Title: Escherichia coli rbsA (Ribose import ATP-binding protein RbsA)

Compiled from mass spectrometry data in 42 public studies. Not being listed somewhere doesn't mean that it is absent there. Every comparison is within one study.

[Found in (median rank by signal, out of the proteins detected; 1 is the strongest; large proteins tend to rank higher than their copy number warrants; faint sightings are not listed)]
* cultured cells (Escherichia coli with Escherichia virus T7); no. 490 of 2700 (1 study)
* biofilm; no. 730 of 2400 (1 study)
* cultured cells; no. 920 of 1900 (32 studies, middle half 540 to 1100)
* cultured cells (Escherichia coli with Eggerthella lenta); no. 890 of 1300 (1 study)
* biofilm (Proteus mirabilis with Escherichia coli with Enterococcus faecalis); no. 4000 of 5700 (1 study)

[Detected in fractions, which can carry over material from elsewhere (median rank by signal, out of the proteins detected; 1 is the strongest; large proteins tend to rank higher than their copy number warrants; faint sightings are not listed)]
* cultured cells, membrane vesicles, gradient fraction 4; no. 140 of 2000 (1 study)
* cultured cells, inclusion bodies; no. 110 of 1100 (1 study)
* cultured cells, membrane vesicles, gradient fraction 3; no. 140 of 1600 (1 study)
* cultured cells, membrane vesicles, gradient fraction 5; no. 150 of 2000 (1 study)
* cultured cells, membrane vesicles, gradient fraction 2; no. 100 of 760 (1 study)
* cultured cells, membrane vesicles, gradient fraction 8; no. 180 of 2000 (1 study)
* cultured cells, membrane vesicles; no. 160 of 1500 (1 study)
* cultured cells, membrane vesicles, gradient fraction 11; no. 180 of 1900 (1 study)
* cultured cells, membrane vesicles, gradient fraction 7; no. 180 of 2000 (1 study)
* cultured cells, membrane vesicles, gradient fraction 6; no. 180 of 2000 (1 study)
* cultured cells, insoluble fraction; no. 220 of 1100 (1 study)
* cultured cells, membranes; no. 270 of 1600 (2 studies, 180 to 360)
* cultured cells, protein aggregates; no. 390 of 2400 (1 study)

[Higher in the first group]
* editing-deficient IleRS vs wild-type IleRS, both with clpB deletion and norvaline added [Escherichia coli K-12 cells]: 1.9x (n=4)
* valine added vs no addition, editing-deficient IleRS with clpB deletion [Escherichia coli K-12 cells]: 1.7x (n=4)
* norvaline added vs no addition, editing-deficient IleRS with clpB deletion [Escherichia coli K-12 cells]: 2.3x (n=4)
* valine added vs no addition, editing-deficient IleRS [Escherichia coli K-12 cells]: 1.8x (n=4)
* norvaline added vs no addition, editing-deficient IleRS [Escherichia coli K-12 cells]: 2.2x (n=4)
* periplasmic hGH production (Hbp signal peptide) vs empty vector [Escherichia coli W3110 Δrha cells carrying a rhamnose-inducible expression vector, grown in LB]: quantified only in Hbp-hGH (n=3)
* 5x rnpA49 amplification vs rnpA49 parent, both at 30 C [Escherichia coli K-12 MG1655 cultures]: 2.5x (n=2)
* 5x rnpA49 amplification vs rnpA49 parent, both at 40 C [Escherichia coli K-12 MG1655 cultures]: 2.5x (n=2)

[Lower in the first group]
* aerobic vs anaerobic growth, wild type [Escherichia coli K-12 MG1655 cells grown in MOPS glucose minimal medium]: 1.8x (n=3)
* miaA deletion vs wild type [extraintestinal pathogenic Escherichia coli strain UTI89 grown in LB to mid-log phase]: 1.5x (n=3)
* tolC ybjP double deletion vs wild type, exponential phase [Escherichia coli BW25113 cells grown in Mueller Hinton broth, exponential phase]: 5.5x (n=3)
* tolC ybjP double deletion vs wild type, stationary phase [Escherichia coli BW25113 cells grown in Mueller Hinton broth, stationary phase]: 10x (n=3)

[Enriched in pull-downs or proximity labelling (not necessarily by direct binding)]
* phosphohistidine analog probe pull-down vs methyl control probe pull-down [photoaffinity probe streptavidin pull-downs from Escherichia coli K-12 lysate]: 2.9x (n=3)